## Dormancy-associated protein 1 (DRM1) in Arabidopsis thaliana

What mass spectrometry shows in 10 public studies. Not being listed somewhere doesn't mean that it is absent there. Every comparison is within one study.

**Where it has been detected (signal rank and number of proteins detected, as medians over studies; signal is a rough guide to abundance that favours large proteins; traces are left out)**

  seedling: #1700 of 5000 (4 studies, 1200 to 2600)
  seed: #4000 of 7800 (1 study)
  whole plant: #4900 of 8300 (2 studies, 4100 to 5600)

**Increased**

  Cvi-0 vs Col-0, imbibed seeds, polysomal fraction [seeds of Arabidopsis thaliana accession Cvi-0 vs seeds of Arabidopsis thaliana accession Col-0]: quantified only in Cvi IM poly (n=3)
  carbon starvation vs control with carbon [Arabidopsis thaliana Col-0 plants]: 4.2× (n=4)
  carbon starvation vs control with carbon, in atg5 knockout [Arabidopsis thaliana plants]: 4.7× (n=4)
  carbon starvation vs control with carbon, in atg7 knockout [Arabidopsis thaliana plants]: 3.9× (n=4)

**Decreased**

  8 h white light vs 0 h (etiolated) [whole seedlings of Arabidopsis thaliana Col-0 grown 3 days in the dark]: 10× (n=3)
  12 h white light vs 0 h (etiolated) [whole seedlings of Arabidopsis thaliana Col-0 grown 3 days in the dark]: 14× (n=3)
  24 h white light vs 0 h (etiolated) [whole seedlings of Arabidopsis thaliana Col-0 grown 3 days in the dark]: 12× (n=3)
  48 h white light vs 0 h (etiolated) [whole seedlings of Arabidopsis thaliana Col-0 grown 3 days in the dark]: 9× (n=3); this study has 2 more such comparisons
  snap33-1 mutant vs wild type [12-day-old Arabidopsis thaliana seedlings]: 3.1× (n=3)

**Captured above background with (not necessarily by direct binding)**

  AHA-labelled click enrichment vs no-AHA control [click-enriched newly synthesized proteins from Arabidopsis thaliana seedlings]: 4.4× (n=4)